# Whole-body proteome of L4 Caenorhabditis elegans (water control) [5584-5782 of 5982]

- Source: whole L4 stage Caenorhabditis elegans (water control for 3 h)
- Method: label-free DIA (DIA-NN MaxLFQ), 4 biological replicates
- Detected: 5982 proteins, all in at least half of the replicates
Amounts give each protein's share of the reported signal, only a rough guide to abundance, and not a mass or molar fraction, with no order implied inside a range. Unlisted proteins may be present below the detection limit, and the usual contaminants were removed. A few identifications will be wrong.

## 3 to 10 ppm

| gene or accession | name |
| --- | --- |
| aak-1 | 5'-AMP-activated protein kinase catalytic subunit alpha-1 |
| adm-2 | Disintegrin and metalloproteinase domain-containing protein adm-2 |
| C01B4.7a | MFS domain-containing protein |
| C01B7.1c |  |
| C02B10.6 | Tyrosine-protein phosphatase |
| C03H5.1 |  |
| C05C10.2 | Uncharacterized ATP-dependent helicase C05C10.2 |
| C05D9.9b |  |
| C06A8.2 |  |
| C06C3.4 |  |
| C10C5.2 |  |
| C23H4.3 | COesterase domain-containing protein |
| C25A11.2 | BTB domain-containing protein |
| C29F9.2 |  |
| C31E10.6 | Coiled-coil domain-containing protein 93 |
| C36A4.3 | Cytochrome P450 family |
| C39H7.1 | Protein kinase domain-containing protein |
| C43E11.10 | Cell division control protein |
| C44B9.2 |  |
| C44B9.4 |  |
| C47D12.8 | ERCC4 domain-containing protein |
| C49C3.10a | Protein kinase domain-containing protein |
| C49C3.9 |  |
| C50B8.1 | RRM domain-containing protein |
| C50F4.4 |  |
| C50H11.1 | long-chain-fatty-acid-CoA ligase |
| che-10 | Rootletin |
| crh-2 | CREB homolog crh-2 |
| crn-6 | Cell death-related nuclease 6 |
| cyn-9 | Peptidyl-prolyl cis-trans isomerase 9 |
| D1025.1 |  |
| D1086.10a |  |
| D2021.1a | JmjC domain-containing protein |
| dnj-5 | DnaJ homolog dnj-5 |
| F12B6.2a | MFS domain-containing protein |
| F13B6.3 |  |
| F14B8.6 |  |
| F22E12.1 |  |
| F23H11.4a | Rho-GAP domain-containing protein |
| F28C1.3 | Protein phosphatase 1 regulatory subunit 37 homolog |
| F36G9.12 | NRF domain-containing protein |
| F37D6.2a |  |
| F39H12.1 |  |
| F43C9.2a |  |
| F44A2.5b | MIF4G domain-containing protein |
| F53G12.5a |  |
| F53H1.3a | UDENN domain-containing protein |
| F56C11.6a | Carboxylic ester hydrolase |
| F57C7.1a |  |
| F57F10.1a | HCO3_cotransp domain-containing protein |
| F59F4.3 |  |
| H14A12.3 | Protein rogdi homolog |
| H19N07.4a | O-acyltransferase |
| H41C03.3 |  |
| hira-1 | Protein HIRA |
| hpk-1 | Homeodomain-interacting protein kinase 1 |
| hrdl-1 | E3 ubiquitin-protein ligase hrd-like protein 1 |
| K01G5.9 |  |
| K02F3.12 | Putative ATP-dependent DNA helicase Q1 |
| K07A3.2a | SSD domain-containing protein |
| K08C7.6 |  |
| K09H9.2 | Sister chromatid cohesion protein DCC1 |
| lin-15B | Protein lin-15B |
| msp-3 | Major sperm protein 3 |
| par-4 | Serine/threonine-protein kinase par-4 |
| pole-2 | Probable DNA polymerase epsilon subunit 2 |
| ptc-1 | Protein patched homolog 1 |
| ptp-3 | Tyrosine-protein phosphatase Lar-like |
| R01E6.6 |  |
| R10E11.5 | Uncharacterized protein R10E11.5 |
| R10E11.6 | Uncharacterized protein R10E11.6 |
| rei-2 | Guanine nucleotide exchange factor rei-2 |
| samp-1 | Transmembrane protein 201 homolog |
| sinh-1 | Stress-activated map kinase-interacting protein 1 homolog |
| spe-44 | Transcription regulator spe-44 |
| syg-2 | Synaptogenesis protein syg-2 |
| T07C4.4 | Saposin B-type domain-containing protein |
| T10B5.4a | N-acetyltransferase domain-containing protein |
| T12G3.2a |  |
| T13H5.1a | Tyrosine-protein phosphatase |
| T19B10.5 | PDZ domain-containing protein |
| T23B12.1 | PHD-type domain-containing protein |
| T23B3.1a |  |
| T25B9.7 | Glucuronosyltransferase |
| T28F2.5 | GuKc domain-containing protein |
| usp-46 | Ubiquitin carboxyl-terminal hydrolase 46 |
| W01C9.3a |  |
| W05H9.2 |  |
| Y113G7B.24a | DNA replication complex GINS protein SLD5 |
| Y39A3CL.7a |  |
| Y39E4B.7a | Palmitoyltransferase |
| Y42H9B.1 |  |
| Y54G2A.76 |  |
| Y69A2AR.22 |  |
| Y69H2.14 | Col_cuticle_N domain-containing protein |
| Y73B6BL.19 | BTB domain-containing protein |
| Y76A2B.6 |  |
| Y87G2A.1 |  |
| zip-4 | Transcription factor zip-4 |
| ZK1128.4 | General transcription factor IIH subunit 3 |
| ZK632.11 | Uncharacterized protein ZK632.11 |

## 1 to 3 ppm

| id | protein name |
| --- | --- |
| aat-6 | Amino acid transporter protein 6 |
| ari-2 | Potential E3 ubiquitin-protein ligase ariadne-2 |
| bec-1 | Beclin homolog |
| C01C10.2b |  |
| C01C4.3 | Putative serine/threonine-protein kinase C01C4.3 |
| C03A7.11 | Glucuronosyltransferase |
| C03H12.1a |  |
| C05D11.8 | FHIP family protein C05D11.8 |
| C05E4.3 | SERPIN domain-containing protein |
| C06A12.3a | DUF727 domain-containing protein |
| C09E7.7a |  |
| C14B1.8 |  |
| C34C6.3 |  |
| C37A2.2 |  |
| C43H6.1 |  |
| C47E12.3a | alpha-1,2-Mannosidase |
| C47G2.3 | Mitochondrial import inner membrane translocase subunit tim-22 |
| C52B11.5 |  |
| cdc-26 | Anaphase-promoting complex subunit CDC26 |
| cha-1 | Choline O-acetyltransferase |
| cul-6 | Cullin-6 |
| cut-4 | Cuticlin-4 |
| D1054.11 |  |
| daf-18 | Phosphatidylinositol 3,4,5-trisphosphate 3-phosphatase and dual-specificity protein phosphatase daf-18 |
| dao-4 | Protein dao-4 |
| del-10 | Degenerin-like protein del-10 |
| F11H8.4a |  |
| F13G11.3 |  |
| F14H8.1a | Oxysterol-binding protein |
| F19B10.10 |  |
| F22E5.1 |  |
| F33H2.5 | DNA polymerase epsilon catalytic subunit |
| F43C11.9 |  |
| F44F4.4 | SSD domain-containing protein |
| F48B9.8 | RDD domain-containing protein |
| F49E2.4a | GLOBIN domain-containing protein |
| F52E1.13b | TLDc domain-containing protein |
| F53F4.13 |  |
| F53G2.4a |  |
| F54D5.3 |  |
| F55A11.7 |  |
| F57B10.4a |  |
| F57B10.9 | Inheritance of peroxisomes protein 1 |
| F59F5.1 |  |
| fbf-1 | Fem-3 mRNA-binding factor 1 |
| glc-1 | Glutamate-gated chloride channel alpha |
| H05G16.1a | Moesin\/ezrin\/radixin homolog 1 |
| H28O16.2 | FHA domain-containing protein |
| hyl-1 | Ceramide synthase hyl-1 |
| inpp-5K | Inositol polyphosphate 5-phosphatase |
| K01G5.8a |  |
| K08F4.1 | AAA domain-containing protein |
| K09H9.8 |  |
| kle-2 | Condensin-2 complex subunit kle-2 |
| klf-1 | Kruppel-like factor 1 |
| mes-2 | Histone-lysine N-methyltransferase mes-2 |
| nhr-10 | Nuclear hormone receptor family member nhr-10 |
| par-3 | Partitioning defective protein 3 |
| rfth-1 | Man(5)GlcNAc(2)-PP-dolichol translocation protein RFT1 |
| rpb-11 | Probable DNA-directed RNA polymerase II subunit RPB11 |
| rpb-6 | Probable DNA-directed RNA polymerases I, II, and III subunit RPABC2 |
| rsa-1 | Serine/threonine-protein phosphatase 2A regulatory subunit rsa-1 |
| sao-1 | Suppressor of aph-1 |
| set-14 | SET domain-containing protein 14 |
| set-9 | Histone-lysine N-methyltransferase set-9 |
| syx-2 | Putative syntaxin-2 |
| T01D1.2a | RRM domain-containing protein |
| T04A8.4a | Costars domain-containing protein |
| T09F3.5 |  |
| T12B5.10 | F-box domain-containing protein |
| T16H12.3 | Uncharacterized protein T16H12.3 |
| T23H2.2 |  |
| tag-325 | WW domain-containing protein tag-325 |
| tag-53 | Putative protein tag-53 |
| tif-1A | RNA polymerase I-specific transcription initiation factor tif-1A |
| tir-1 | NAD(+) hydrolase tir-1 |
| tofu-2 | Schlafen-like protein 2 |
| ttm-5 | Putative sphingolipid delta(4)-desaturase/C4-monooxygenase |
| unc-9 | Innexin unc-9 |
| vab-1 | Ephrin receptor 1 |
| VF39H2L.1 | t-SNARE coiled-coil homology domain-containing protein |
| W01G7.4 | Probable RNA polymerase II nuclear localization protein SLC7A6OS |
| wago-4 | Argonaute protein wago-4 |
| wht-1 | ABC transporter ATP-binding protein/permease wht-1 |
| Y113G7B.4 | F-box domain-containing protein |
| Y37A1A.4a | PL48 domain-containing protein |
| Y50D4A.1a |  |
| Y54E10BR.1a | GPI ethanolamine phosphate transferase 1 |
| Y57E12B.3 | Abhydro_lipase domain-containing protein |
| Y65B4A.2a | Pept_C1 domain-containing protein |
| Y66D12A.7 | Glutamyl-tRNA(Gln) amidotransferase subunit C, mitochondrial |
| Y75B8A.13 |  |
| ZC15.7 | ANK_REP_REGION domain-containing protein |
| ZK1058.3 | Probable galactose-1-phosphate uridylyltransferase |
| ZK1240.2 | RING-type domain-containing protein |
| ZK287.1a | CRC domain-containing protein |
| ZK484.4 |  |
| ZK669.1a |  |